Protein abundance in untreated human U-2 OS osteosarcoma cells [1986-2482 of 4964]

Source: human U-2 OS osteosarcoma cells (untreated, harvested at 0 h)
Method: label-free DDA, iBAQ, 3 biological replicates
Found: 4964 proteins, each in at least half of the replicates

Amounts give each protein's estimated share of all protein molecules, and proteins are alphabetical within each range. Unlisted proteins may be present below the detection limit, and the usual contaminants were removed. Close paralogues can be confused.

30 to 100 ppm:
AAAS – Aladin
AAGAB – Alpha- and gamma-adaptin-binding protein p34
ABLIM1 – Actin-binding LIM protein 1
ACADSB – Short/branched chain specific acyl-CoA dehydrogenase, mitochondrial
ACIN1 – Apoptotic chromatin condensation inducer in the nucleus
ADD1 – Alpha-adducin
ADD3 – Gamma-adducin
ADSS2 – Adenylosuccinate synthetase isozyme 2
AIFM2 – Ferroptosis suppressor protein 1
AK1 – Adenylate kinase isoenzyme 1
AKAP12 – A-kinase anchor protein 12
ALDH3A2 – Aldehyde dehydrogenase family 3 member A2
ALG1 – Chitobiosyldiphosphodolichol beta-mannosyltransferase
ANAPC7 – Anaphase-promoting complex subunit 7
ANKLE2 – Ankyrin repeat and LEM domain-containing protein 2
AP3M1 – AP-3 complex subunit mu-1
APOL2 – Apolipoprotein L2
APOOL – MICOS complex subunit MIC27
ARFGAP1 – ADP-ribosylation factor GTPase-activating protein 1
ARG2 – Arginase-2, mitochondrial
ARHGEF2 – Rho guanine nucleotide exchange factor 2
ARMC1 – Armadillo repeat-containing protein 1
ARPP19 – cAMP-regulated phosphoprotein 19
ASNS – Asparagine synthetase [glutamine-hydrolyzing]
ATAD3A – ATPase family AAA domain-containing protein 3A
ATG3 – Ubiquitin-like-conjugating enzyme ATG3
ATP6AP1 – V-type proton ATPase subunit S1
ATP6V1F – V-type proton ATPase subunit F
ATXN10 – Ataxin-10
AURKB – Aurora kinase B
BAK1 – Bcl-2 homologous antagonist/killer
BIN1 – Myc box-dependent-interacting protein 1
BMI1 – Polycomb complex protein BMI-1
BPNT2 – Golgi-resident adenosine 3',5'-bisphosphate 3'-phosphatase
C11orf98 – Uncharacterized protein C11orf98
C2orf49 – Ashwin
CALB2 – Calretinin
CAMK2G – Calcium/calmodulin-dependent protein kinase type II subunit gamma
CAPN1 – Calpain-1 catalytic subunit
CARS1 – Cysteine--tRNA ligase, cytoplasmic
CBFB – Core-binding factor subunit beta
CBS – Cystathionine beta-synthase
CCDC51 – Mitochondrial potassium channel
CD99 – CD99 antigen
CDC20 – Cell division cycle protein 20 homolog
CDK9 – Cyclin-dependent kinase 9
CDS2 – Phosphatidate cytidylyltransferase 2
CHMP6 – Charged multivesicular body protein 6
CKMT1A – Creatine kinase U-type, mitochondrial
CLPTM1L – Lipid scramblase CLPTM1L
CMC1 – COX assembly mitochondrial protein homolog
CNOT9 – CCR4-NOT transcription complex subunit 9
CNTNAP3/CNTNAP3B – Contactin-associated protein-like 3
COL1A1 – Collagen alpha-1(I) chain
COL6A1 – Collagen alpha-1(VI) chain
COMMD4 – COMM domain-containing protein 4
COPS7A – COP9 signalosome complex subunit 7a
COQ6 – Ubiquinone biosynthesis monooxygenase COQ6, mitochondrial
COQ8B – Atypical kinase COQ8B, mitochondrial
COQ9 – Ubiquinone biosynthesis protein COQ9, mitochondrial
CPSF1 – Cleavage and polyadenylation specificity factor subunit 1
CPSF4 – Cleavage and polyadenylation specificity factor subunit 4
CRMP1 – Dihydropyrimidinase-related protein 1
CTSL – Procathepsin L
CWC27 – Spliceosome-associated protein CWC27 homolog
DCBLD2 – Discoidin, CUB and LCCL domain-containing protein 2
DCTN3 – Dynactin subunit 3
DCUN1D5 – DCN1-like protein 5
DDAH2 – Putative hydrolase DDAH2
DDX19B – ATP-dependent RNA helicase DDX19B
DDX52 – Probable ATP-dependent RNA helicase DDX52
DDX54 – ATP-dependent RNA helicase DDX54
DERL2 – Derlin-2
DFFA – DNA fragmentation factor subunit alpha
DIMT1 – Dimethyladenosine transferase
DLG1 – Disks large homolog 1
DNAJA3 – DnaJ homolog subfamily A member 3, mitochondrial
DNAJC11 – DnaJ homolog subfamily C member 11
DNMT1 – DNA (cytosine-5)-methyltransferase 1
DNTTIP2 – Deoxynucleotidyltransferase terminal-interacting protein 2
EIF1AD – Probable RNA-binding protein EIF1AD
EIF4E2 – Eukaryotic translation initiation factor 4E type 2
ELAC2 – Zinc phosphodiesterase ELAC protein 2
ENOPH1 – Enolase-phosphatase E1
EXOC7 – Exocyst complex component 7
EXOSC9 – Exosome complex component RRP45
FAH – Fumarylacetoacetase
FAM241A – Uncharacterized protein FAM241A
FAM98A – Protein FAM98A
FKBP8 – Peptidyl-prolyl cis-trans isomerase FKBP8
GADD45GIP1 – Large ribosomal subunit protein mL64
GBE1 – 1,4-alpha-glucan-branching enzyme
GEMIN5 – Gem-associated protein 5
GET4 – Golgi to ER traffic protein 4 homolog
GHITM – Growth hormone-inducible transmembrane protein
GID8 – Glucose-induced degradation protein 8 homolog
GLB1 – Beta-galactosidase
GLG1 – Golgi apparatus protein 1
GNA11 – Guanine nucleotide-binding protein subunit alpha-11
GTF3C4 – General transcription factor 3C polypeptide 4
HACD2 – Very-long-chain (3R)-3-hydroxyacyl-CoA dehydratase 2
HEXB – Beta-hexosaminidase subunit beta
HIBCH – 3-hydroxyisobutyryl-CoA hydrolase, mitochondrial
HIKESHI – Protein Hikeshi
HNRNPLL – Heterogeneous nuclear ribonucleoprotein L-like
HS1BP3 – HCLS1-binding protein 3
HSDL2 – Hydroxysteroid dehydrogenase-like protein 2
HSPBP1 – Hsp70-binding protein 1
HTRA2 – Serine protease HTRA2, mitochondrial
HUWE1 – E3 ubiquitin-protein ligase HUWE1
IGF2R – Cation-independent mannose-6-phosphate receptor
ILKAP – Integrin-linked kinase-associated serine/threonine phosphatase 2C
INTS14 – Integrator complex subunit 14
INTS9 – Integrator complex subunit 9
ISOC1 – Isochorismatase domain-containing protein 1
ISY1 – Pre-mRNA-splicing factor ISY1 homolog
ITGAV – Integrin alpha-V
JAGN1 – Protein jagunal homolog 1
KIF23 – Kinesin-like protein KIF23
KIF2C – Kinesin-like protein KIF2C
KPNA1 – Importin subunit alpha-5
KRR1 – KRR1 small subunit processome component homolog
LACTB – Serine beta-lactamase-like protein LACTB, mitochondrial
LACTB2 – Endoribonuclease LACTB2
LAMTOR2 – Ragulator complex protein LAMTOR2
LAMTOR4 – Ragulator complex protein LAMTOR4
LANCL1 – Glutathione S-transferase LANCL1
LARP1 – La-related protein 1
LAS1L – Ribosomal biogenesis protein LAS1L
LRRC47 – Leucine-rich repeat-containing protein 47
LRRFIP1 – Leucine-rich repeat flightless-interacting protein 1
LRWD1 – Leucine-rich repeat and WD repeat-containing protein 1
LSG1 – Large subunit GTPase 1 homolog
LZIC – Protein LZIC
MAGEA1 – Melanoma-associated antigen 1
MAT2B – Methionine adenosyltransferase 2 subunit beta
MAZ – Myc-associated zinc finger protein
MCMBP – Mini-chromosome maintenance complex-binding protein
MDC1 – Mediator of DNA damage checkpoint protein 1
MED15 – Mediator of RNA polymerase II transcription subunit 15
METAP2 – Methionine aminopeptidase 2
MFF – Mitochondrial fission factor
MLLT11 – Protein AF1q
MMS19 – MMS19 nucleotide excision repair protein homolog
MOB4 – MOB-like protein phocein
MPZL1 – Myelin protein zero-like protein 1
MRFAP1 – MORF4 family-associated protein 1
MRPL13 – Large ribosomal subunit protein uL13m
MRPL16 – Large ribosomal subunit protein uL16m
MRPL19 – Large ribosomal subunit protein bL19m
MRPL42 – Large ribosomal subunit protein mL42
MRPL43 – Large ribosomal subunit protein mL43
MRPL45 – Large ribosomal subunit protein mL45
MRPL9 – Large ribosomal subunit protein bL9m
MRPS18C – Small ribosomal subunit protein bS18m
MRPS5 – Small ribosomal subunit protein uS5m
MSMO1 – Methylsterol monooxygenase 1
NAA10 – N-alpha-acetyltransferase 10
NDUFA2 – NADH dehydrogenase [ubiquinone] 1 alpha subcomplex subunit 2
NDUFB3 – NADH dehydrogenase [ubiquinone] 1 beta subcomplex subunit 3
NDUFB5 – NADH dehydrogenase [ubiquinone] 1 beta subcomplex subunit 5, mitochondrial
NDUFC2 – NADH dehydrogenase [ubiquinone] 1 subunit C2
NDUFS4 – NADH dehydrogenase [ubiquinone] iron-sulfur protein 4, mitochondrial
NDUFS7 – NADH dehydrogenase [ubiquinone] iron-sulfur protein 7, mitochondrial
NDUFV3 – NADH dehydrogenase [ubiquinone] flavoprotein 3, mitochondrial
NECTIN2 – Nectin-2
NELFE – Negative elongation factor E
NFYA – Nuclear transcription factor Y subunit alpha
NME7 – Nucleoside diphosphate kinase homolog 7
NOL9 – Polynucleotide 5'-hydroxyl-kinase NOL9
NOP9 – Nucleolar protein 9
NOSIP – Nitric oxide synthase-interacting protein
NSUN5 – 28S rRNA (cytosine-C(5))-methyltransferase
NUCB2 – Nucleobindin-2
NUMB – Protein numb homolog
NUP214 – Nuclear pore complex protein Nup214
NUP35 – Nucleoporin NUP35
NUP88 – Nuclear pore complex protein Nup88
NUP98 – Nuclear pore complex protein Nup98-Nup96
OGFR – Opioid growth factor receptor
OPA1 – Dynamin-like GTPase OPA1, mitochondrial
PAFAH1B1 – Platelet-activating factor acetylhydrolase IB subunit beta
PALS2 – Protein PALS2
PAPSS1 – Bifunctional 3'-phosphoadenosine 5'-phosphosulfate synthase 1
PAWR – PRKC apoptosis WT1 regulator protein
PBDC1 – Protein PBDC1
PBK – Lymphokine-activated killer T-cell-originated protein kinase
PDE12 – 2',5'-phosphodiesterase 12
PDLIM5 – PDZ and LIM domain protein 5
PDLIM7 – PDZ and LIM domain protein 7
PDP1 – [Pyruvate dehydrogenase [acetyl-transferring]]-phosphatase 1, mitochondrial
PDPR – Pyruvate dehydrogenase phosphatase regulatory subunit, mitochondrial
PFAS – Phosphoribosylformylglycinamidine synthase
PGM2 – Phosphopentomutase
PGP – Glycerol-3-phosphate phosphatase
PIP5K1A – Phosphatidylinositol 4-phosphate 5-kinase type-1 alpha
PLAA – Phospholipase A-2-activating protein
PLAUR – Urokinase plasminogen activator surface receptor
PLXNB2 – Plexin-B2
POLR1F – DNA-directed RNA polymerase I subunit RPA43
POLR2J/POLR2J3/POLR2J2 – DNA-directed RNA polymerase II subunit RPB11-a
POP1 – Ribonucleases P/MRP protein subunit POP1
PPIC – Peptidyl-prolyl cis-trans isomerase C
PPME1 – Protein phosphatase methylesterase 1
PPP1R18 – Phostensin
PPP2R2A – Serine/threonine-protein phosphatase 2A 55 kDa regulatory subunit B alpha isoform
PRKACA/PRKACB – cAMP-dependent protein kinase catalytic subunit alpha
PRNP – Major prion protein
PRPSAP1 – Phosphoribosyl pyrophosphate synthase-associated protein 1
PSAT1 – Phosphoserine aminotransferase
PTCD3 – Small ribosomal subunit protein mS39
PTPA – Serine/threonine-protein phosphatase 2A activator
PVR – Poliovirus receptor
PYURF – Protein preY, mitochondrial
QPCTL – Glutaminyl-peptide cyclotransferase-like protein
RAB31 – Ras-related protein Rab-31
RAB5B – Ras-related protein Rab-5B
RACGAP1 – Rac GTPase-activating protein 1
RALA – Ras-related protein Ral-A
RANBP2 – E3 SUMO-protein ligase RanBP2
RANBP3 – Ran-binding protein 3
RASA1 – Ras GTPase-activating protein 1
RBBP5 – Retinoblastoma-binding protein 5
RBM10 – RNA-binding protein 10
RBM12 – RNA-binding protein 12
RBM22 – Pre-mRNA-splicing factor RBM22
RBM42 – RNA-binding protein 42
RBM7 – RNA-binding protein 7
RHBDD2 – Rhomboid domain-containing protein 2
RHEB – GTP-binding protein Rheb
RING1 – E3 ubiquitin-protein ligase RING1
RIOX1 – Ribosomal oxygenase 1
RIOX2 – Ribosomal oxygenase 2
RMDN1 – Regulator of microtubule dynamics protein 1
RPE/RPEL1 – Ribulose-phosphate 3-epimerase
RPIA – Ribose-5-phosphate isomerase
RRAGC/RRAGD – Ras-related GTP-binding protein C
RRAS – Ras-related protein R-Ras
RRP7A – Ribosomal RNA-processing protein 7 homolog A
SART3 – Spliceosome associated factor 3, U4/U6 recycling protein
SCAMP1 – Secretory carrier-associated membrane protein 1
SCAMP2 – Secretory carrier-associated membrane protein 2
SCPEP1 – Retinoid-inducible serine carboxypeptidase
SCRIB – Protein scribble homolog
SDCBP – Syntenin-1
SEC23A – Protein transport protein Sec23A
SEL1L – Protein sel-1 homolog 1
SELENOI – Ethanolaminephosphotransferase 1
SELENOT – Thioredoxin reductase-like selenoprotein T
SEMA7A – Semaphorin-7A
SEPTIN8 – Septin-8
SH3GL1 – Endophilin-A2
SLC35F6 – Solute carrier family 35 member F6
SLC38A2 – Sodium-coupled neutral amino acid symporter 2
SLX9 – Ribosome biogenesis protein SLX9 homolog
SMC4 – Structural maintenance of chromosomes protein 4
SNX2 – Sorting nexin-2
SNX5 – Sorting nexin-5
SORD – Sorbitol dehydrogenase
SPAG9 – C-Jun-amino-terminal kinase-interacting protein 4
SPATS2L – SPATS2-like protein
SPC24 – Kinetochore protein Spc24
SPRYD4 – SPRY domain-containing protein 4
SPRYD7 – SPRY domain-containing protein 7
SQSTM1 – Sequestosome-1
SREK1 – Splicing regulatory glutamine/lysine-rich protein 1
STAM – Signal transducing adapter molecule 1
STEAP3 – Metalloreductase STEAP3
STRN – Striatin
STX3 – Syntaxin-3
STX4 – Syntaxin-4
STXBP2 – Syntaxin-binding protein 2
SUCLA2 – Succinate--CoA ligase [ADP-forming] subunit beta, mitochondrial
SYNPO – Synaptopodin
TAF10 – Transcription initiation factor TFIID subunit 10
TATDN1 – Deoxyribonuclease TATDN1
TAX1BP3 – Tax1-binding protein 3
TEAD1/TEAD3 – Transcriptional enhancer factor TEF-1
TFB2M – Dimethyladenosine transferase 2, mitochondrial
TFCP2L1 – Transcription factor CP2-like protein 1
TIMM17B – Mitochondrial import inner membrane translocase subunit Tim17-B
TM9SF4 – Transmembrane 9 superfamily member 4
TMED3 – Transmembrane emp24 domain-containing protein 3
TMEM165 – Putative divalent cation/proton antiporter TMEM165
TMEM41B – Transmembrane protein 41B
TMUB2 – Transmembrane and ubiquitin-like domain-containing protein 2
TMX2 – Thioredoxin-related transmembrane protein 2
TP53I11 – Tumor protein p53-inducible protein 11
TPRKB – EKC/KEOPS complex subunit TPRKB
TRAM1 – Translocating chain-associated membrane protein 1
TRIR – Telomerase RNA component interacting RNase
TRMT61A – tRNA (adenine(58)-N(1))-methyltransferase catalytic subunit TRMT61A
TXNDC9 – Thioredoxin domain-containing protein 9
UBE2C – Ubiquitin-conjugating enzyme E2 C
UBE2E3/UBE2E2/UBE2E1 – Ubiquitin-conjugating enzyme E2 E3
UBE2L6 – Ubiquitin/ISG15-conjugating enzyme E2 L6
VMP1 – Vacuole membrane protein 1
WDR46 – WD repeat-containing protein 46
YIF1B – Protein YIF1B
YTHDF3 – YTH domain-containing family protein 3
ZC3HAV1 – Zinc finger CCCH-type antiviral protein 1
ZNF22 – Zinc finger protein 22
ZNF638 – Zinc finger protein 638
ZNRD2 – Protein ZNRD2
ZRANB2 – Zinc finger Ran-binding domain-containing protein 2
ZW10 – Centromere/kinetochore protein zw10 homolog

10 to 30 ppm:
ADGRE5 – Adhesion G protein-coupled receptor E5
ADPRS – ADP-ribosylhydrolase ARH3
AFG3L2 – Mitochondrial inner membrane m-AAA protease component AFG3L2
AK3 – GTP:AMP phosphotransferase AK3, mitochondrial
ALG5 – Dolichyl-phosphate beta-glucosyltransferase
AMDHD2 – N-acetylglucosamine-6-phosphate deacetylase
APOBEC3C – DNA dC->dU-editing enzyme APOBEC-3C
AQR – RNA helicase aquarius
ASAH1 – Acid ceramidase
ASS1 – Argininosuccinate synthase
ATL2 – Atlastin-2
ATP2B1 – Plasma membrane calcium-transporting ATPase 1
BAIAP2 – BAR/IMD domain-containing adapter protein 2
BRK1 – Protein BRICK1
C6orf120 – UPF0669 protein C6orf120
CAMK2D – Calcium/calmodulin-dependent protein kinase type II subunit delta
CAV2 – Caveolin-2
CCDC124 – Coiled-coil domain-containing protein 124
CD2AP – CD2-associated protein
CDC16 – Cell division cycle protein 16 homolog
CDCA8 – Borealin
CDK7 – Cyclin-dependent kinase 7
CIAPIN1 – Anamorsin
CLPP – ATP-dependent Clp protease proteolytic subunit, mitochondrial
CLTB – Clathrin light chain B
CLU – Clusterin
CNOT7 – CCR4-NOT transcription complex subunit 7
COASY – Bifunctional coenzyme A synthase
COX6C – Cytochrome c oxidase subunit 6C
CYP51A1 – Lanosterol 14-alpha demethylase
DCTN4 – Dynactin subunit 4
DCXR – L-xylulose reductase
DHX36 – ATP-dependent DNA/RNA helicase DHX36
DIS3 – Exosome complex exonuclease RRP44
DNAJC2 – DnaJ homolog subfamily C member 2
DNAJC5 – DnaJ homolog subfamily C member 5
DRAP1 – Dr1-associated corepressor
DTD1 – D-aminoacyl-tRNA deacylase 1
EIF2B5 – Translation initiation factor eIF2B subunit epsilon
ENDOD1 – Endonuclease domain-containing 1 protein
ERGIC2 – Endoplasmic reticulum-Golgi intermediate compartment protein 2
ESF1 – ESF1 homolog
FADD – FAS-associated death domain protein
FBXL18 – F-box/LRR-repeat protein 18
FKBP9 – Peptidyl-prolyl cis-trans isomerase FKBP9
FLII – Protein flightless-1 homolog
FRG1 – Protein FRG1
GABARAPL2/GABARAPL1 – Gamma-aminobutyric acid receptor-associated protein-like 2
GATD1 – Glutamine amidotransferase-like class 1 domain-containing protein 1
GFM1 – Elongation factor G, mitochondrial
GINS3 – DNA replication complex GINS protein PSF3
GIT1 – ARF GTPase-activating protein GIT1
GLIPR1 – Glioma pathogenesis-related protein 1
GMPPA – Mannose-1-phosphate guanylyltransferase regulatory subunit alpha
GNB4 – Guanine nucleotide-binding protein subunit beta-4
GOLIM4 – Golgi integral membrane protein 4
GOLPH3 – Golgi phosphoprotein 3
GPRC5A – Retinoic acid-induced protein 3
GSK3B – Glycogen synthase kinase-3 beta
GSTM3 – Glutathione S-transferase Mu 3
GTF2F1 – General transcription factor IIF subunit 1
GTF3C3 – General transcription factor 3C polypeptide 3
HEBP2 – Heme-binding protein 2
HGH1 – Protein HGH1 homolog
HMGCL – Hydroxymethylglutaryl-CoA lyase, mitochondrial
HS2ST1 – Heparan sulfate 2-O-sulfotransferase 1
HSPA14 – Heat shock 70 kDa protein 14
HTATIP2 – Protein HTATIP2
IAH1 – Isoamyl acetate-hydrolyzing esterase 1 homolog
IBA57 – Iron-sulfur cluster assembly factor IBA57, mitochondrial
ID1 – DNA-binding protein inhibitor ID-1
IGBP1 – Immunoglobulin-binding protein 1
INTS3 – Integrator complex subunit 3
IRF2BPL – Probable E3 ubiquitin-protein ligase IRF2BPL
KIF22 – Kinesin-like protein KIF22
KIFC1 – Kinesin-like protein KIFC1
KLC2 – Kinesin light chain 2
LEMD2 – LEM domain-containing protein 2
LLGL1 – Lethal(2) giant larvae protein homolog 1
LPP – Lipoma-preferred partner
LSM1 – U6 snRNA-associated Sm-like protein LSm1
LUC7L – Putative RNA-binding protein Luc7-like 1
MCAT – Malonyl-CoA-acyl carrier protein transacylase, mitochondrial
MED9 – Mediator of RNA polymerase II transcription subunit 9
MFAP1 – Microfibrillar-associated protein 1
MMUT – Methylmalonyl-CoA mutase, mitochondrial
MOV10 – Helicase MOV-10
MRPL15 – Large ribosomal subunit protein uL15m
MRPL17 – Large ribosomal subunit protein bL17m
MRPL20 – Large ribosomal subunit protein bL20m
MRPL22 – Large ribosomal subunit protein uL22m
MRPL34 – Large ribosomal subunit protein bL34m
MRPL47 – Large ribosomal subunit protein uL29m
MRPL55 – Large ribosomal subunit protein mL55
MRPS14 – Small ribosomal subunit protein uS14m
MRPS15 – Small ribosomal subunit protein uS15m
MRPS24 – Small ribosomal subunit protein uS3m
MRPS26 – Small ribosomal subunit protein mS26
MRRF – Ribosome-recycling factor, mitochondrial
MTFP1 – Mitochondrial fission process protein 1
MXRA7 – Matrix-remodeling-associated protein 7
NAA15 – N-alpha-acetyltransferase 15, NatA auxiliary subunit
NAGA – Alpha-N-acetylgalactosaminidase
NCBP2AS2 – Protein NCBP2AS2
NDUFB8 – NADH dehydrogenase [ubiquinone] 1 beta subcomplex subunit 8, mitochondrial
NEDD8 – Ubiquitin-like protein NEDD8
NELFB – Negative elongation factor B
NFYB – Nuclear transcription factor Y subunit beta
NOP53 – Ribosome biogenesis protein NOP53
NT5C – 5'(3')-deoxyribonucleotidase, cytosolic type
NUP210 – Nuclear pore membrane glycoprotein 210
OGT – UDP-N-acetylglucosamine--peptide N-acetylglucosaminyltransferase 110 kDa subunit
OXSR1 – Serine/threonine-protein kinase OSR1
PCID2 – PCI domain-containing protein 2
PDS5B – Sister chromatid cohesion protein PDS5 homolog B
PELO – Protein pelota homolog
PHF10 – PHD finger protein 10
PHF6 – PHD finger protein 6
PLCD3 – 1-phosphatidylinositol 4,5-bisphosphate phosphodiesterase delta-3
PLK1 – Serine/threonine-protein kinase PLK1
POGZ – Pogo transposable element with ZNF domain
POLR1A – DNA-directed RNA polymerase I subunit RPA1
PPID – Peptidyl-prolyl cis-trans isomerase D
PPIG – Peptidyl-prolyl cis-trans isomerase G
PPP1R12A – Protein phosphatase 1 regulatory subunit 12A
PPP2R5D – Serine/threonine-protein phosphatase 2A 56 kDa regulatory subunit delta isoform
PPP3CA – Protein phosphatase 3 catalytic subunit alpha
PRCC – Proline-rich protein PRCC
PRKCA – Protein kinase C alpha type
PRPF3 – U4/U6 small nuclear ribonucleoprotein Prp3
PRPF38A – Pre-mRNA-splicing factor 38A
PRPSAP2 – Phosphoribosyl pyrophosphate synthase-associated protein 2
PRR11 – Proline-rich protein 11
PSMD10 – 26S proteasome non-ATPase regulatory subunit 10
PTPN11 – Tyrosine-protein phosphatase non-receptor type 11
PWP1 – Periodic tryptophan protein 1 homolog
QDPR – Dihydropteridine reductase
QRICH1 – Transcriptional regulator QRICH1
RAB13 – Ras-related protein Rab-13
RAB5A – Ras-related protein Rab-5A
RAD50 – DNA repair protein RAD50
RBM34 – RNA-binding protein 34
SACM1L – Phosphatidylinositol-3-phosphatase SAC1
SAP30BP – SAP30-binding protein
SARS2 – Serine--tRNA ligase, mitochondrial
SDHC – Succinate dehydrogenase cytochrome b560 subunit, mitochondrial
SELENOS – Selenoprotein S
SGPP1 – Sphingosine-1-phosphate phosphatase 1
SLC25A12 – Electrogenic aspartate/glutamate antiporter SLC25A12, mitochondrial
SLC2A3 – Solute carrier family 2, facilitated glucose transporter member 3
SLC5A6 – Sodium-dependent multivitamin transporter
SMAP – Small acidic protein
SMCHD1 – Structural maintenance of chromosomes flexible hinge domain-containing protein 1
SNAP29 – Synaptosomal-associated protein 29
SNX12 – Sorting nexin-12
SNX15 – Sorting nexin-15
SNX6 – Sorting nexin-6
SP3 – Transcription factor Sp3
SPATA20 – Spermatogenesis-associated protein 20
SPNS1 – Protein spinster homolog 1
SPOUT1 – 28S rRNA (uridine-N(3))-methyltransferase
SQLE – Squalene monooxygenase
SRPK1 – SRSF protein kinase 1
STX5 – Syntaxin-5
TBCB – Tubulin-folding cofactor B
TCERG1 – Transcription elongation regulator 1
TERF2IP – Telomeric repeat-binding factor 2-interacting protein 1
THOC5 – THO complex subunit 5
THUMPD1 – THUMP domain-containing protein 1
TIMM8B – Mitochondrial import inner membrane translocase subunit Tim8 B
TIPRL – TIP41-like protein
TMA16 – Translation machinery-associated protein 16
TMEM106B – Transmembrane protein 106B
TOE1 – Target of EGR1 protein 1
TP53BP1 – TP53-binding protein 1
TPP2 – Tripeptidyl-peptidase 2
TRMT1 – tRNA (guanine(26)-N(2))-dimethyltransferase
TXNDC15 – Thioredoxin domain-containing protein 15
TXNL4A – Thioredoxin-like protein 4A
TXNRD2 – Thioredoxin reductase 2, mitochondrial
UBAP2 – Ubiquitin-associated protein 2
UBL5 – Ubiquitin-like protein 5
UBXN4 – UBX domain-containing protein 4
VRK1 – Serine/threonine-protein kinase VRK1
VRK2 – Serine/threonine-protein kinase VRK2
WASHC4 – WASH complex subunit 4
XPC – DNA repair protein complementing XP-C cells
XPO7 – Exportin-7
YIF1A – Protein YIF1A
YME1L1 – ATP-dependent zinc metalloprotease YME1L1
YTHDF2 – YTH domain-containing family protein 2